# Hypoxia versus normoxia in mitochondrial fractions from human MCF-7 breast cancer cells

Mitochondria were isolated from MCF-7 breast cancer cells grown either in normal oxygen or at 1% oxygen. After Triton X-100 extraction, the detergent-insoluble mitochondrial material was digested and analysed. Low oxygen stabilises HIF-1α, which switches on glycolytic and stress-response genes. The study links this adaptation to folding of G-quadruplex structures in mitochondrial DNA.

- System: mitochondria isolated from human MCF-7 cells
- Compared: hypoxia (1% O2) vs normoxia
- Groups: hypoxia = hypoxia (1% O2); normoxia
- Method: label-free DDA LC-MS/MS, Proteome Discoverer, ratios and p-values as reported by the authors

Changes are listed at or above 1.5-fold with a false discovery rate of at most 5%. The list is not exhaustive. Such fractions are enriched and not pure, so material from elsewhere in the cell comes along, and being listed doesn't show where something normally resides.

Of 3192 proteins compared, 45 were higher and 34 lower in “hypoxia” than in “normoxia”.

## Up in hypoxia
- PCID2 [Q5JVF3]  18-fold
- RTN3 [B7Z4M1]  7.2-fold
- LCMT1 [I3L2E3]  7.1-fold
- BRAP [J3KNN7]  6.9-fold
- JPT1 [Q9UK76]  5.4-fold
- GYS1 [P13807]  5-fold
- BNIP3 [F6RP06]  5-fold
- RPS10 [P46783]  4.2-fold
- RRAGB [Q5VZM2]  3.8-fold
- RPS27L [Q71UM5]  3.5-fold
- CDH3 [P22223]  3.3-fold
- QPCTL [Q9NXS2]  3.2-fold
- PRPF4 [O43172]  3.2-fold
- MT-CO1 [P00395]  3.2-fold
- NDRG1 [Q92597]  3.1-fold
- ARSD [P51689]  3.1-fold
- ACACA [Q13085]  3-fold
- ASPSCR1 [Q9BZE9]  3-fold
- CLN8 [Q9UBY8]  3-fold
- DAZAP1 [Q96EP5]  2.9-fold
- COG2 [Q14746]  2.9-fold
- ARAF [P10398]  2.9-fold
- PDIA5 [Q14554]  2.7-fold
- BORCS6 [Q96GS4]  2.7-fold
- MRPL35 [Q9NZE8]  2.7-fold
- FAM162A [F8W7Q4]  2.7-fold
- DDX39B [Q13838]  2.7-fold
- LMAN1 [P49257]  2.6-fold
- GOLGA5 [Q8TBA6]  2.6-fold
- AKR1C2 [S4R3P0]  2.6-fold
- DNAJC7 [K7EIH8]  2.5-fold
- SNRPD1 [P62314]  2.5-fold
- P4HA1 [P13674]  2.5-fold
- MREG [Q8N565]  2.4-fold
- TMEM87A [Q8NBN3]  2.4-fold
- CMC1 [Q7Z7K0]  2.4-fold
- DDRGK1 [Q96HY6]  2.3-fold
- AK4 [P27144]  2.3-fold
- CDV3 [Q9UKY7]  2.3-fold
- WASHC2A [E7ESD2]  2.2-fold
- RPL38 [P63173]  2.2-fold
- HDHD5 [Q9BXW7]  2.1-fold
- DPP7 [Q9UHL4]  2.1-fold
- VAPB [O95292]  2.1-fold
- SEPTIN8 [Q92599]  2.1-fold

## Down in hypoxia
- THUMPD3 [H7C3J3]  12-fold
- MAP2K2 [P36507]  11-fold
- RHBDD1 [B9A054]  7.5-fold
- DDAH1 [O94760]  5.6-fold
- NUBP2 [Q9Y5Y2]  5.4-fold
- ITM2B [Q9Y287]  5.3-fold
- SVIP [Q8NHG7]  4.7-fold
- SLC6A9 [P48067]  4.5-fold
- TBC1D15 [Q8TC07]  4.1-fold
- MAT2B [Q9NZL9]  4-fold
- M0QYV0 – Protein kinase domain-containing protein  3.9-fold
- AGPAT5 [Q9NUQ2]  3.7-fold
- RBM25 [P49756]  3.7-fold
- SGPP1 [Q9BX95]  3.7-fold
- FOLR1 [P15328]  3.7-fold
- PI4KA [P42356]  3.5-fold
- SMPD2 [O60906]  3.2-fold
- RNF167 [Q9H6Y7]  3.2-fold
- D2HGDH [Q8N465]  3.2-fold
- PUS7 [E7EUH7]  3.1-fold
- RALY [Q5QPL9]  3.1-fold
- TMSB4X [P62328]  3-fold
- TUBAL3 [A6NHL2]  2.9-fold
- APOE [P02649]  2.9-fold
- PTDSS2 [Q9BVG9]  2.6-fold
- SLC38A1 [Q9H2H9]  2.5-fold
- TOMM5 [Q8N4H5]  2.5-fold
- MARK2 [E9PC69]  2.4-fold
- GMPPB [Q9Y5P6]  2.3-fold
- MARK3 [J3KNR0]  2.3-fold
- VDAC3 [Q9Y277]  2.3-fold
- ROCK2 [O75116]  2.2-fold
- BASP1 [P80723]  2.2-fold
- LLGL2 [J3QRV5]  2.1-fold

Many of the proteins that rise are classic HIF-1 targets, including BNIP3, NDRG1, P4HA1, AK4, FAM162A and GYS1, as expected for cells adapting to low oxygen. The material is a crude, detergent-insoluble mitochondrial fraction, so ER, ribosomal and nuclear proteins are also present and may shift with fraction purity.